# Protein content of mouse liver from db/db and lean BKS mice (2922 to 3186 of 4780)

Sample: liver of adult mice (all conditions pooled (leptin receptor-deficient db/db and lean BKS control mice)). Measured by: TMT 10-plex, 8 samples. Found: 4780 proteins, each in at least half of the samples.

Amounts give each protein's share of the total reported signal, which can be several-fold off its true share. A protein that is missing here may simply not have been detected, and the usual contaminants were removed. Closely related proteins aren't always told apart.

Snrpc: 74 ppm; Tapbp: 74 ppm; Carnmt1: 74 ppm; Pbrm1: 74 ppm; Bag6: 74 ppm; Ifi30: 74 ppm; Abcg8: 74 ppm; Ccdc134: 73 ppm; Apoc1: 73 ppm; Vps28: 73 ppm; Slco2a1: 73 ppm; Hrg: 73 ppm; Plcb3: 73 ppm; Commd7: 73 ppm; Pum1: 73 ppm; Abcd1: 73 ppm; Txndc9: 73 ppm; Rhod: 73 ppm; Srsf3: 73 ppm; Nae1: 73 ppm; Pik3c3: 72 ppm; Rpl22: 72 ppm; Fads6: 72 ppm; Add1: 72 ppm; Mvk: 72 ppm; Epb41l5: 72 ppm; Fam91a1: 72 ppm; Npl: 72 ppm; Tmem109: 72 ppm.
Txndc12: 72 ppm; Acyp2: 72 ppm; Elp2: 72 ppm; Cpsf3: 72 ppm; Akr1c18/Akr1c21: 72 ppm; Dbnl: 72 ppm; Zc3hav1: 72 ppm; Amy1: 72 ppm; Plbd2: 72 ppm; Emd: 72 ppm; Mrps12: 72 ppm; Pnkd: 72 ppm; Ppfia2: 72 ppm; Alas1: 72 ppm; Rbm28: 72 ppm; Rxra/Rxrg: 72 ppm; Ca14: 72 ppm; Niban1: 72 ppm; Man2c1: 72 ppm; Aimp2: 72 ppm; Tgtp1/Tgtp2: 71 ppm; Cdc40: 71 ppm; Nt5e: 71 ppm; Sh3bgrl3: 71 ppm; Uri1: 71 ppm; Lamtor3: 71 ppm; Ttc7b: 71 ppm; Tap2: 71 ppm; Dpep1: 71 ppm.
Tbc1d17: 71 ppm; Wdr45: 71 ppm; Uqcrh: 71 ppm; Mboat7: 71 ppm; Hook1: 71 ppm; Afm: 71 ppm; Mtch1: 71 ppm; Mif4gd: 71 ppm; Ifi35: 71 ppm; Atp5f1e: 71 ppm; Hspa13: 71 ppm; Ddx51: 70 ppm; Atp5mk: 70 ppm; Acbd3: 70 ppm; Stk24: 70 ppm; Rps27: 70 ppm; Pithd1: 70 ppm; Xrcc1: 70 ppm; Commd6: 70 ppm; Slc3a2: 70 ppm; Pank4: 70 ppm; Ebp: 70 ppm; Gde1: 70 ppm; Mapre3: 70 ppm; Pdcd6: 70 ppm; Bcas2: 70 ppm; Mrpl21: 70 ppm; Atp6v1f: 70 ppm; Appl1: 70 ppm.
Cyp4f3: 70 ppm; Fto: 70 ppm; Tmem126b: 70 ppm; Tor1b: 70 ppm; Srsf4: 70 ppm; Hmcn1: 70 ppm; Fars2: 70 ppm; Rabac1: 70 ppm; Fetub: 69 ppm; Prox1: 69 ppm; Ppp4r1: 69 ppm; Gmpr2: 69 ppm; Tefm: 69 ppm; Sigirr: 69 ppm; Ank3: 69 ppm; Ubfd1: 69 ppm; Slc22a23: 69 ppm; Bax: 69 ppm; Wtap: 69 ppm; Fkbp11: 69 ppm; Cd302: 69 ppm; Slc12a7: 69 ppm; Arpc5l: 69 ppm; RtcA: 69 ppm; Sos1: 69 ppm; Ldhb: 69 ppm; Ankrd46: 69 ppm; Uap1l1: 69 ppm; Sumf2: 69 ppm.
Srgap2: 69 ppm; Pla2g15: 68 ppm; Supt4h1b/Supt4h1a: 68 ppm; Smug1: 68 ppm; Ogfr: 68 ppm; Tuba8: 68 ppm; Pgam2: 68 ppm; Pwp1: 68 ppm; P06330 (Ig heavy chain V region AC38 205.12): 68 ppm; Arvcf: 68 ppm; Oxa1l: 68 ppm; Eif2s3y: 68 ppm; Chmp3: 68 ppm; Ints4: 68 ppm; Get3: 68 ppm; Lrrc57: 68 ppm; Prpf38a: 68 ppm; Ptpn12: 68 ppm; Plin5: 68 ppm; Bri3bp: 68 ppm; Ldah: 67 ppm; Arhgap12: 67 ppm; Cyrib: 67 ppm; Eif4e2: 67 ppm; Lipt1: 67 ppm; Cebpa: 67 ppm; Fbxo6: 67 ppm; Cwf19l1: 67 ppm; Galns: 67 ppm.
Cnp: 67 ppm; Rusf1: 67 ppm; Ltn1: 67 ppm; Jagn1: 67 ppm; Mob4: 67 ppm; Stam: 67 ppm; Tmem106b: 67 ppm; Agfg2: 67 ppm; Ckm: 67 ppm; Alg11: 67 ppm; Pgrmc2: 67 ppm; Slc25a42: 67 ppm; Wasl: 67 ppm; Moxd1: 67 ppm; Dst: 67 ppm; Ddhd2: 66 ppm; Rbbp4: 66 ppm; Gstm5: 66 ppm; Dpysl3: 66 ppm; Rela: 66 ppm; Dock4: 66 ppm; Mrpl44: 66 ppm; Ctr9: 66 ppm; Znf622: 66 ppm; Chia: 66 ppm; Stam2: 66 ppm; Smarca2: 66 ppm; Mrpl2: 66 ppm; Rras: 66 ppm.
Gcc1: 66 ppm; Yap1: 66 ppm; Nqo1: 66 ppm; Prorsd1: 66 ppm; Hnrnph1: 66 ppm; Dmd: 66 ppm; Slc10a1: 66 ppm; Coch: 66 ppm; Cdk6: 66 ppm; Rbm8a: 66 ppm; Prkcd: 66 ppm; Casp7: 66 ppm; Mrpl24: 65 ppm; Dhcr7: 65 ppm; Cdo1: 65 ppm; Ppwd1: 65 ppm; Ndufa11: 65 ppm; Inpp5a: 65 ppm; Nudt5: 65 ppm; Yipf3: 65 ppm; Pno1: 65 ppm; Gtf3c4: 65 ppm; Ankmy2: 65 ppm; Git1: 65 ppm; Vars2: 65 ppm; Vkorc1l1: 65 ppm; Vps45: 65 ppm; Rbm5: 65 ppm; Gns: 65 ppm.
Tram1: 64 ppm; Stag1: 64 ppm; Parn: 64 ppm; Tom1l1: 64 ppm; Wfs1: 64 ppm; Myo9b: 64 ppm; Rpl22l1: 64 ppm; Nudt3: 64 ppm; Aprt: 64 ppm; Asah2: 64 ppm; Elmo1: 64 ppm; C1galt1: 64 ppm; Wnk1: 64 ppm; Agmo: 64 ppm; Bles03: 64 ppm; Srsf7: 64 ppm; Smarcd2: 64 ppm; Tap1: 64 ppm; C1qb: 64 ppm; Ist1: 64 ppm; Naa35: 64 ppm; Lin7a: 64 ppm; Abraxas2: 63 ppm; Synj1: 63 ppm; Fam98a: 63 ppm; Nme3: 63 ppm; Zfr: 63 ppm; Tsc2: 63 ppm; Cast: 63 ppm.
Tiprl: 63 ppm; Ints7: 63 ppm; Bicd2: 63 ppm; H2-Q10: 63 ppm; TCAIM: 63 ppm; Ddx3x/D1Pas1: 63 ppm; Aqr: 63 ppm; Erbb3: 63 ppm; Plpp3: 62 ppm; Rbbp6: 62 ppm; Nup88: 62 ppm; Vav2: 62 ppm; Mob2: 62 ppm; Mtpap: 62 ppm; Podxl: 62 ppm; Tbc1d24: 62 ppm; Fpgs: 62 ppm; Cdh5: 62 ppm; Hspa2: 62 ppm; Hlcs: 62 ppm; Sigmar1: 62 ppm; Ctcf: 62 ppm; Sarnp: 62 ppm; Rpia: 62 ppm; Ccz1: 62 ppm; Akt2: 62 ppm; Crp: 62 ppm; Safb2: 62 ppm; Acsm2: 61 ppm.
Saa1: 61 ppm; Itga2b: 61 ppm; Thoc5: 61 ppm; Habp4: 61 ppm.